Title: LOC123085462, Heat shock cognate 70 kDa protein in Triticum aestivum

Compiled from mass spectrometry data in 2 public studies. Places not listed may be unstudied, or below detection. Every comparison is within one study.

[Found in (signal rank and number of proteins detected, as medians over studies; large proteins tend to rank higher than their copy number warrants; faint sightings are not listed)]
* wheat flour: rank 200 of 1900 (1 study)
* sourdough bread (microbial community with Triticum aestivum): rank 220 of 1800 (1 study)
* sourdough (microbial community with Triticum aestivum): rank 320 of 2500 (1 study)
* yeast bread (Triticum aestivum with Saccharomyces cerevisiae): rank 460 of 1400 (1 study)

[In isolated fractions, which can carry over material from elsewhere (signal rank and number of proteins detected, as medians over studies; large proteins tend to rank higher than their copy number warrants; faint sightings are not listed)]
* grain flour, albumin/globulin extract: rank 62 of 430 (1 study)